**RAB33B (RAB33B protein), Bos taurus**

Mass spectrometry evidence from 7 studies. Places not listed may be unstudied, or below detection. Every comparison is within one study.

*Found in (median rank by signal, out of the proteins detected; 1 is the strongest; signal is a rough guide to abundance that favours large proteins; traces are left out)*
sperm: no. 840 of 2500 (1 study)
milk somatic cells: no. 920 of 1500 (1 study)
myoblasts: no. 2700 of 4800 (1 study)
anterior pituitary: no. 2600 of 3800 (1 study)
granulosa cells: no. 2700 of 4100 (1 study)

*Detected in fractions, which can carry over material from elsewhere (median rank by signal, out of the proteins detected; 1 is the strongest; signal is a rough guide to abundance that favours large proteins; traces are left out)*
rod outer segments, membranes: no. 840 of 2900 (1 study)

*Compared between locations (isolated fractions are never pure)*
ovarian cortex vs ovarian medulla, in Bos taurus decellularized extracellular matrix: 2x higher (n=10)